**RPL12B Large ribosomal subunit protein uL11B in Saccharomyces cerevisiae**

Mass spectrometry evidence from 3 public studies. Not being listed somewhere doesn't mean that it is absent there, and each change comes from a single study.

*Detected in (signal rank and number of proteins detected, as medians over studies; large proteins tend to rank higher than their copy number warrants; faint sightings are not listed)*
• yeast bread (Triticum aestivum with Saccharomyces cerevisiae)	#190 of 1400 (1 study)

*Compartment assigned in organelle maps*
• ribosome	yeast cells

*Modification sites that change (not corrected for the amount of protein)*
• S38 phosphorylation (P0CX54): Saccharomyces cerevisiae BY4741 cells; starvation vs exponential growth: 15x lower (n=2)